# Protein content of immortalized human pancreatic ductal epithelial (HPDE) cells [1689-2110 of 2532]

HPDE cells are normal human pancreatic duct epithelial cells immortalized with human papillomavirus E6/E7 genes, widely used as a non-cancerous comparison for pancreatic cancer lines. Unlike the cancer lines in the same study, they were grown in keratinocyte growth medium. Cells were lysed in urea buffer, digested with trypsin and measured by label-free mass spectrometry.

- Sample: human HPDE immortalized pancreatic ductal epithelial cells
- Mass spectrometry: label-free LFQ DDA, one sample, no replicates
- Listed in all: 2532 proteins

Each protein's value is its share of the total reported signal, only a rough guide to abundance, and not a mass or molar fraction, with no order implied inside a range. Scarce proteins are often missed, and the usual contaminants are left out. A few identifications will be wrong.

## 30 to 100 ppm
- ACAA1, 3-ketoacyl-CoA thiolase, peroxisomal
- AKR1D1, Aldo-keto reductase family 1 member D1
- APLP2, Amyloid beta precursor like protein 2
- ARHGEF16, Rho guanine nucleotide exchange factor 16
- ARL8A, ADP-ribosylation factor-like protein 8A
- ASCC3, Activating signal cointegrator 1 complex subunit 3
- ATP6V1C1, V-type proton ATPase subunit C 1
- ATXN2, Ataxin-2
- BICD2, Protein bicaudal D homolog 2
- BMS1, Ribosome biogenesis protein BMS1 homolog
- CCAR1, Cell division cycle and apoptosis regulator protein 1
- CD109, CD109 antigen
- CDK2, Cyclin-dependent kinase 2
- CHMP4A
- COMMD8, COMM domain-containing protein 8
- CPSF7, Cleavage and polyadenylation specificity factor subunit 7
- CPT1A, Carnitine O-palmitoyltransferase 1, liver isoform
- CPT2, Carnitine O-palmitoyltransferase 2, mitochondrial
- CUL4B, Cullin-4B
- CYB5R1, NADH-cytochrome b5 reductase 1
- DARS2, Aspartate--tRNA ligase, mitochondrial
- DDX23, Probable ATP-dependent RNA helicase DDX23
- DDX24, ATP-dependent RNA helicase DDX24
- DDX54, ATP-dependent RNA helicase DDX54
- DHRS4, Dehydrogenase/reductase SDR family member 4
- DHX36, ATP-dependent DNA/RNA helicase DHX36
- DNAJA3, DnaJ homolog subfamily A member 3, mitochondrial
- DOHH, Deoxyhypusine hydroxylase
- ELP1, Elongator complex protein 1
- ENOPH1, Enolase-phosphatase E1
- ERAP1, Endoplasmic reticulum aminopeptidase 1
- EXOSC7, Exosome complex component RRP42
- FN1, Fibronectin
- GAR1, H/ACA ribonucleoprotein complex subunit 1
- GBF1, Golgi-specific brefeldin A-resistance guanine nucleotide exchange factor 1
- GBP1, Guanylate-binding protein 1
- GCLM, Glutamate--cysteine ligase regulatory subunit
- GOLIM4, Golgi integral membrane protein 4
- GUK1, Guanylate kinase
- HDHD5, Haloacid dehalogenase-like hydrolase domain-containing 5
- HLA-C, HLA class I histocompatibility antigen, C alpha chain
- HSBP1, Heat shock factor-binding protein 1
- IDE, Insulin-degrading enzyme
- IDH3G, Isocitrate dehydrogenase [NAD] subunit gamma, mitochondrial
- IGBP1, Immunoglobulin-binding protein 1
- IGFBP7, Insulin-like growth factor-binding protein 7
- IKBIP, Inhibitor of nuclear factor kappa-B kinase-interacting protein
- ILKAP, Integrin-linked kinase-associated serine/threonine phosphatase 2C
- IRF2BP2, Interferon regulatory factor 2-binding protein 2
- LAMA5, Laminin subunit alpha-5
- LANCL1, Glutathione S-transferase LANCL1
- LSS, Lanosterol synthase
- MAP4K4, Mitogen-activated protein kinase kinase kinase kinase 4
- MAPK13, Mitogen-activated protein kinase 13
- MCU, Calcium uniporter protein, mitochondrial
- MET, Hepatocyte growth factor receptor
- MRE11, Double-strand break repair protein MRE11
- MRPL17, Large ribosomal subunit protein bL17m
- MRPS22, Small ribosomal subunit protein mS22
- MRPS23, Small ribosomal subunit protein mS23
- MRPS7, Small ribosomal subunit protein uS7m
- MVK, Mevalonate kinase
- MYO6, Unconventional myosin-VI
- NAPRT, Nicotinate phosphoribosyltransferase
- NCAPG, Condensin complex subunit 3
- NCAPH, Condensin complex subunit 2
- NDRG3, Protein NDRG3
- NDUFA3, NADH dehydrogenase [ubiquinone] 1 alpha subcomplex subunit 3
- NDUFA7, NADH dehydrogenase [ubiquinone] 1 alpha subcomplex subunit 7
- NDUFB4, NADH dehydrogenase [ubiquinone] 1 beta subcomplex subunit 4
- NDUFB9, NADH dehydrogenase [ubiquinone] 1 beta subcomplex subunit 9
- NDUFS2, NADH dehydrogenase [ubiquinone] iron-sulfur protein 2, mitochondrial
- NECAP2, Adaptin ear-binding coat-associated protein 2
- NOB1, RNA-binding protein NOB1
- NOC2L, Nucleolar complex protein 2 homolog
- NT5E, 5'-nucleotidase
- NUP160, Nuclear pore complex protein Nup160
- NUP62, Nuclear pore glycoprotein p62
- OSTF1, Osteoclast-stimulating factor 1
- PDCD2L, Programmed cell death protein 2-like
- PLRG1, Pleiotropic regulator 1
- PMM2, Phosphomannomutase 2
- POLDIP2, Polymerase delta-interacting protein 2
- POLR1C, DNA-directed RNA polymerases I and III subunit RPAC1
- POLR1G, DNA-directed RNA polymerase I subunit RPA34
- POLR2E, DNA-directed RNA polymerases I, II, and III subunit RPABC1
- PPIE, Peptidyl-prolyl cis-trans isomerase E
- PPP2R5D, Serine/threonine-protein phosphatase 2A 56 kDa regulatory subunit delta isoform
- PPP4R2, Serine/threonine-protein phosphatase 4 regulatory subunit 2
- PRMT3, Protein arginine N-methyltransferase 3
- PTCD1, Pentatricopeptide repeat-containing protein 1, mitochondrial
- PTRH2, Peptidyl-tRNA hydrolase 2, mitochondrial
- PYCARD, Apoptosis-associated speck-like protein containing a CARD
- QTRT1, Queuine tRNA-ribosyltransferase catalytic subunit 1
- RAB35, Ras-related protein Rab-35
- RAB3GAP2, Rab3 GTPase-activating protein non-catalytic subunit
- RAC2, Ras-related C3 botulinum toxin substrate 2
- RDH11, Retinol dehydrogenase 11
- REEP5, Receptor expression-enhancing protein 5
- RIC8A, Chaperone Ric-8A
- SCARB2, Lysosome membrane protein 2
- SDF4, 45 kDa calcium-binding protein
- SEC23IP, SEC23-interacting protein
- SEH1L, Nucleoporin SEH1
- SEPTIN8, Septin-8
- SH3GLB1, Endophilin-B1
- SHTN1, Shootin-1
- SKIC8, Superkiller complex protein 8
- SMAP, Small acidic protein
- SMARCA4/SMARCA2, SWI/SNF-related matrix-associated actin-dependent regulator of chromatin subfamily A member 4
- SMARCC2, SWI/SNF complex subunit SMARCC2
- SPCS3, Signal peptidase complex subunit 3
- SPTLC1, Serine palmitoyltransferase 1
- STAMBP, STAM-binding protein
- SZRD1, SUZ RNA-binding domain-containing
- TAOK1, Serine/threonine-protein kinase TAO1
- THOC3, THO complex subunit 3
- THUMPD1, THUMP domain-containing protein 1
- TIMM8A, Mitochondrial import inner membrane translocase subunit Tim8 A
- TM9SF3, Transmembrane 9 superfamily member 3
- TMCO1, Calcium load-activated calcium channel
- TMEM165, Putative divalent cation/proton antiporter TMEM165
- TMEM87A, Transmembrane protein 87A
- TOLLIP, Toll-interacting protein
- TPD52, Tumor protein D52
- TRMT1, tRNA (guanine(26)-N(2))-dimethyltransferase
- TSNAX, Translin-associated protein X
- TXNDC9, Thioredoxin domain-containing protein 9
- UBLCP1, Ubiquitin-like domain-containing CTD phosphatase 1
- UROD, Uroporphyrinogen decarboxylase
- UTP18, U3 small nucleolar RNA-associated protein 18 homolog
- WDHD1, WD repeat and HMG-box DNA-binding protein 1
- WDR4, tRNA (guanine-N(7)-)-methyltransferase non-catalytic subunit WDR4
- WDR82, WD repeat-containing protein 82
- YKT6, Synaptobrevin homolog YKT6
- ZC3H14, Zinc finger CCCH domain-containing protein 14
- ZW10, Centromere/kinetochore protein zw10 homolog

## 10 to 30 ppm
- ABHD14B, Putative protein-lysine deacylase ABHD14B
- ACSL4, Long-chain-fatty-acid--CoA ligase 4
- ADAM10, Disintegrin and metalloproteinase domain-containing protein 10
- ADD1, Alpha-adducin
- ADIRF, Adipogenesis regulatory factor
- ADNP, Activity-dependent neuroprotector homeobox protein
- ADPRS, ADP-ribosylhydrolase ARH3
- AGK, Acylglycerol kinase, mitochondrial
- AGL, Glycogen debranching enzyme
- ALDH2, Aldehyde dehydrogenase, mitochondrial
- ALDH4A1, Delta-1-pyrroline-5-carboxylate dehydrogenase, mitochondrial
- ANLN, Anillin
- AP3M1, AP-3 complex subunit mu-1
- ARFGAP1, ADP-ribosylation factor GTPase-activating protein 1
- ARHGEF1, Rho guanine nucleotide exchange factor 1
- ARHGEF7, Rho guanine nucleotide exchange factor 7
- ARL3, ADP-ribosylation factor-like protein 3
- ARMT1, Damage-control phosphatase ARMT1
- ATG3, Ubiquitin-like-conjugating enzyme ATG3
- ATP5MK, ATP synthase F(0) complex subunit k, mitochondrial
- ATP6V0D1, V-type proton ATPase subunit d 1
- ATP6V1H, V-type proton ATPase subunit H
- BACC1, BPTF-associated chromatin complex component 1
- BAIAP2L1, BAR/IMD domain-containing adapter protein 2-like 1
- BCAP29, B-cell receptor-associated protein 29
- BCAR1, Breast cancer anti-estrogen resistance protein 1
- BPNT1, 3'(2'),5'-bisphosphate nucleotidase 1
- BUD31, Protein BUD31 homolog
- BYSL, Bystin
- C11orf54, Ester hydrolase C11orf54
- CAMSAP2, Calmodulin-regulated spectrin-associated protein 2
- CBFB, Core-binding factor subunit beta
- CEP170, Centrosomal protein of 170 kDa
- CHMP5, Charged multivesicular body protein 5
- CHP1, Calcineurin B homologous protein 1
- CIAO2B, Cytosolic iron-sulfur assembly component 2B
- CIRBP, Cold-inducible RNA-binding protein
- CLPP, ATP-dependent Clp protease proteolytic subunit, mitochondrial
- CLPX, ATP-dependent clpX-like chaperone, mitochondrial
- CMAS, N-acylneuraminate cytidylyltransferase
- COA7, Cytochrome c oxidase assembly factor 7
- COPG2, Coatomer subunit gamma-2
- CPSF3, Cleavage and polyadenylation specificity factor subunit 3
- CUTA, Protein CutA
- CWC15, Spliceosome-associated protein CWC15 homolog
- CYCS, Cytochrome c
- DAP3, Small ribosomal subunit protein mS29
- DCAF13, DDB1- and CUL4-associated factor 13
- DCTN4, Dynactin subunit 4
- DCTPP1, dCTP pyrophosphatase 1
- DDAH1, N(G),N(G)-dimethylarginine dimethylaminohydrolase 1
- DDX10, Probable ATP-dependent RNA helicase DDX10
- DDX20, Probable ATP-dependent RNA helicase DDX20
- DDX47, Probable ATP-dependent RNA helicase DDX47
- DIP2B, Disco-interacting protein 2 homolog B
- DKK1, Dickkopf-related protein 1
- DNAAF5, Dynein axonemal assembly factor 5
- DSG3, Desmoglein-3
- DUSP3, Dual specificity protein phosphatase 3
- DYNC1LI1, Cytoplasmic dynein 1 light intermediate chain 1
- DYNLL2, Dynein light chain 2, cytoplasmic
- ECPAS, Proteasome adapter and scaffold protein ECM29
- EIF2B2, Translation initiation factor eIF2B subunit beta
- EIF4E2, Eukaryotic translation initiation factor 4E type 2
- ELP2, Elongator complex protein 2
- EMC2, ER membrane protein complex subunit 2
- ERGIC1, Endoplasmic reticulum-Golgi intermediate compartment protein 1
- ESF1, ESF1 homolog
- EVPL, Envoplakin
- EXOSC1, Exosome complex component CSL4
- EXOSC5, Exosome complex component RRP46
- FAHD2A/FAHD2B, Oxaloacetate tautomerase FAHD2A, mitochondrial
- FAM136A, Protein FAM136A
- FBXO2, F-box only protein 2
- FIP1L1, Pre-mRNA 3'-end-processing factor FIP1
- FIS1, Mitochondrial fission 1 protein
- FKBP8, Peptidyl-prolyl cis-trans isomerase FKBP8
- GAPVD1, GTPase-activating protein and VPS9 domain-containing protein 1
- GBE1, 1,4-alpha-glucan-branching enzyme
- GEMIN4, Gem-associated protein 4
- GGH, Gamma-glutamyl hydrolase
- GIGYF2, GRB10-interacting GYF protein 2
- GLRX5, Glutaredoxin-related protein 5, mitochondrial
- GMPR2, GMP reductase 2
- GNS, N-acetylglucosamine-6-sulfatase
- GPHN, Gephyrin
- GPKOW, G-patch domain and KOW motifs-containing protein
- GSK3B, Glycogen synthase kinase-3 beta
- GSTM3, Glutathione S-transferase Mu 3
- H1-0, Histone H1.0
- HEXIM1, Protein HEXIM1
- HGS, Hepatocyte growth factor-regulated tyrosine kinase substrate
- HIBADH, 3-hydroxyisobutyrate dehydrogenase, mitochondrial
- HMCES, Abasic site processing protein HMCES
- HNRNPLL, Heterogeneous nuclear ribonucleoprotein L-like
- HRAS, GTPase HRas
- HTATSF1, 17S U2 SnRNP complex component HTATSF1
- IFI35, Interferon-induced 35 kDa protein
- ILVBL, 2-hydroxyacyl-CoA lyase 2
- IRGQ, Immunity-related GTPase family Q protein
- IST1, IST1 homolog
- ITCH, E3 ubiquitin-protein ligase Itchy homolog
- KDM1A, Lysine-specific histone demethylase 1A
- KIAA1671, Uncharacterized protein KIAA1671
- KIF23, Kinesin-like protein KIF23
- KIFBP, KIF-binding protein
- KLC1, Kinesin light chain 1
- KPNA1, Importin subunit alpha-5
- LAS1L, Ribosomal biogenesis protein LAS1L
- LCLAT1, Lysocardiolipin acyltransferase 1
- LNPEP, Leucyl-cystinyl aminopeptidase
- LPP, Lipoma-preferred partner
- LSM14A, Protein LSM14 homolog A
- LYAR, Cell growth-regulating nucleolar protein
- LYRM7, Complex III assembly factor LYRM7
- MAP1LC3B/MAP1LC3B2/MAP1LC3A, Microtubule-associated protein 1 light chain 3 beta
- MAP1S, Microtubule-associated protein 1S
- MARK2, Serine/threonine-protein kinase MARK2
- MAVS, Mitochondrial antiviral-signaling protein
- MED15, Mediator of RNA polymerase II transcription subunit 15
- MEPCE, 7SK snRNA methylphosphate capping enzyme
- MGME1, Mitochondrial genome maintenance exonuclease 1
- MOGS, Mannosyl-oligosaccharide glucosidase
- MPHOSPH10, U3 small nucleolar ribonucleoprotein protein MPP10
- MPST, 3-mercaptopyruvate sulfurtransferase
- MRPL13, Large ribosomal subunit protein uL13m
- MRPL19, Large ribosomal subunit protein bL19m
- MRPL2, Large ribosomal subunit protein uL2m
- MRPL28, Large ribosomal subunit protein bL28m
- MRPL3, Large ribosomal subunit protein uL3m
- MRPL37, Large ribosomal subunit protein mL37
- MRPL38, Large ribosomal subunit protein mL38
- MRPL4, Large ribosomal subunit protein uL4m
- MRPL45, Large ribosomal subunit protein mL45
- MRPL46, Large ribosomal subunit protein mL46
- MRPL49, Large ribosomal subunit protein mL49
- MRPL50, Large ribosomal subunit protein mL50
- MRPL9, Large ribosomal subunit protein bL9m
- MRPS18B, Small ribosomal subunit protein mS40
- MRPS2, Small ribosomal subunit protein uS2m
- MRPS27, Small ribosomal subunit protein mS27
- MRPS35, Small ribosomal subunit protein mS35
- MRPS6, Small ribosomal subunit protein bS6m
- MRPS9, Small ribosomal subunit protein uS9m
- MRRF, Ribosome-recycling factor, mitochondrial
- MSH2, DNA mismatch repair protein Msh2
- MSH6, DNA mismatch repair protein Msh6
- MTR, Methionine synthase
- MXRA7, Matrix-remodeling-associated protein 7
- NAE1, NEDD8-activating enzyme E1 regulatory subunit
- NCOA5, Nuclear receptor coactivator 5
- NDUFA10, NADH dehydrogenase [ubiquinone] 1 alpha subcomplex subunit 10, mitochondrial
- NDUFA9, NADH dehydrogenase [ubiquinone] 1 alpha subcomplex subunit 9, mitochondrial
- NDUFV2, NADH dehydrogenase [ubiquinone] flavoprotein 2, mitochondrial
- NDUFV3, NADH dehydrogenase [ubiquinone] flavoprotein 3, mitochondrial
- NELFA, Negative elongation factor A
- NELFE, Negative elongation factor E
- NFKB1, Nuclear factor NF-kappa-B p105 subunit
- NFS1, Cysteine desulfurase
- NIBAN1, Protein Niban 1
- NIF3L1, NIF3-like protein 1
- NLE1, Notchless protein homolog 1
- NMD3, 60S ribosomal export protein NMD3
- NMI, N-myc-interactor
- NOL3, Nucleolar protein 3
- NOP14, Nucleolar protein 14
- NOP53, Ribosome biogenesis protein NOP53
- NSA2, Ribosome biogenesis protein NSA2 homolog
- NTPCR, Cancer-related nucleoside-triphosphatase
- NUCB2, Nucleobindin-2
- NUDT19, Acyl-coenzyme A diphosphatase NUDT19
- NUP133, Nuclear pore complex protein Nup133
- NUP35, Nucleoporin NUP35
- NUP54, Nucleoporin p54
- NUP88, Nuclear pore complex protein Nup88
- OAS3, 2'-5'-oligoadenylate synthase 3
- OGFOD1, Prolyl 3-hydroxylase OGFOD1
- OGT, UDP-N-acetylglucosamine--peptide N-acetylglucosaminyltransferase 110 kDa subunit
- P4HA2, Prolyl 4-hydroxylase subunit alpha-2
- PAPOLA, Poly(A) polymerase alpha
- PARVA, Alpha-parvin
- PBK, Lymphokine-activated killer T-cell-originated protein kinase
- PCK2, Phosphoenolpyruvate carboxykinase [GTP], mitochondrial
- PDHX, Pyruvate dehydrogenase protein X component, mitochondrial
- PELO, Protein pelota homolog
- PGM3, Phosphoacetylglucosamine mutase
- PGRMC1, Membrane-associated progesterone receptor component 1
- PIP4K2C, Phosphatidylinositol 5-phosphate 4-kinase type-2 gamma
- PKN2, Serine/threonine-protein kinase N2
- PLOD1, Procollagen-lysine,2-oxoglutarate 5-dioxygenase 1
- PLXNB2, Plexin-B2
- POLR2L, DNA-directed RNA polymerases I, II, and III subunit RPABC5
- PON2, Serum paraoxonase/arylesterase 2
- PPL, Periplakin
- PPP2R1B, Serine/threonine-protein phosphatase 2A 65 kDa regulatory subunit A beta isoform
- PPP3R1, Calcineurin subunit B type 1
- PPP4C, Serine/threonine-protein phosphatase 4 catalytic subunit
- PQBP1, Polyglutamine-binding protein 1
- PRKAA1, 5'-AMP-activated protein kinase catalytic subunit alpha-1
- PRKAG1, 5'-AMP-activated protein kinase subunit gamma-1
- PRKRA, Interferon-inducible double-stranded RNA-dependent protein kinase activator A
- PRP4K, Serine/threonine-protein kinase PRP4 homolog
- PRPS2, Ribose-phosphate pyrophosphokinase 2
- PRPSAP2, Phosphoribosyl pyrophosphate synthase-associated protein 2
- PSIP1, PC4 and SFRS1-interacting protein
- PSME3IP1, PSME3-interacting protein
- PSME4, Proteasome activator complex subunit 4
- PTGES2, Prostaglandin E synthase 2
- PTGR1, Prostaglandin reductase 1
- PTPN12, Tyrosine-protein phosphatase non-receptor type 12
- PUM3, Pumilio homolog 3
- PVR, Poliovirus receptor
- PWP1, Periodic tryptophan protein 1 homolog
- PWP2, Periodic tryptophan protein 2 homolog
- PYM1, Partner of Y14 and mago
- RAB18, Ras-related protein Rab-18
- RAB5IF, GEL complex subunit OPTI
- RABGGTB, Geranylgeranyl transferase type-2 subunit beta
- RBM10, RNA-binding protein 10
- RBM15, RNA-binding protein 15
- RBM28, RNA-binding protein 28
- RBMS2, RNA-binding motif, single-stranded-interacting protein 2
- RELA, Transcription factor p65
- RFC3, Replication factor C subunit 3
- RIOX2, Ribosomal oxygenase 2
- RNF2, E3 ubiquitin-protein ligase RING2
- RPAP3, RNA polymerase II-associated protein 3
- RPE, Ribulose-phosphate 3-epimerase
- RPF2, Ribosome production factor 2 homolog
- RRAS, Ras-related protein R-Ras
- RRAS2, Ras-related protein R-Ras2
- RRP15, RRP15-like protein
- RTF2, Replication termination factor 2
- RUFY1, RUN and FYVE domain-containing protein 1
- SAMM50, Sorting and assembly machinery component 50 homolog
- SCAF8, SR-related and CTD-associated factor 8
- SCAMP2, Secretory carrier-associated membrane protein 2
- SCARB1, Scavenger receptor class B member 1
- SCO1, Protein SCO1 homolog, mitochondrial
- SEC11A, Signal peptidase complex catalytic subunit SEC11A
- SEPHS1, Selenide, water dikinase 1
- SERPINB8, Serpin B8
- SLC38A5, Sodium-coupled neutral amino acid transporter 5
- SMARCB1, SWI/SNF-related matrix-associated actin-dependent regulator of chromatin subfamily B member 1
- SMARCC1, SWI/SNF complex subunit SMARCC1
- SNAP29, Synaptosomal-associated protein 29
- SNX5, Sorting nexin-5
- SP100, Nuclear autoantigen Sp-100
- SPATS2, Spermatogenesis-associated serine-rich protein 2
- SPINT1, Kunitz-type protease inhibitor 1
- SPR, Sepiapterin reductase
- STAT6, Signal transducer and activator of transcription 6
- STRN3, Striatin-3
- STX7, Syntaxin-7
- SUCLA2, Succinate--CoA ligase [ADP-forming] subunit beta, mitochondrial
- SUPT6H, Transcription elongation factor SPT6
- SURF6, Surfeit locus protein 6
- THBS2, Thrombospondin-2
- THOC6, THO complex subunit 6
- THYN1, Thymocyte nuclear protein 1
- TMA16, Translation machinery-associated protein 16
- TOR1AIP1, Torsin-1A-interacting protein 1
- TPD52L1, Tumor protein D53
- TRA2A, Transformer-2 protein homolog alpha
- TRIM47, E3 ubiquitin-protein ligase TRIM47
- TSFM, Elongation factor Ts, mitochondrial
- TYMP, Thymidine phosphorylase
- UBAP2, Ubiquitin-associated protein 2
- UBE2L6, Ubiquitin/ISG15-conjugating enzyme E2 L6
- UBE3C, Ubiquitin-protein ligase E3C
- UBL4A, Ubiquitin-like protein 4A
- UFC1, Ubiquitin-fold modifier-conjugating enzyme 1
- UFL1, E3 UFM1-protein ligase 1
- UFM1, Ubiquitin-fold modifier 1
- USP15, Ubiquitin carboxyl-terminal hydrolase 15
- USP39, Ubiquitin carboxyl-terminal hydrolase 39
- UTP14A, U3 small nucleolar RNA-associated protein 14 homolog A
- UTP4, U3 small nucleolar RNA-associated protein 4 homolog
- VPS4A, Vacuolar protein sorting-associated protein 4A
- XPOT, Exportin-T
- XRCC1, DNA repair protein XRCC1
- ZC3H11A, Zinc finger CCCH domain-containing protein 11A
- ZC3HAV1L, Zinc finger CCCH-type antiviral protein 1-like
- ZMPSTE24, CAAX prenyl protease 1 homolog
- ZNF598, E3 ubiquitin-protein ligase ZNF598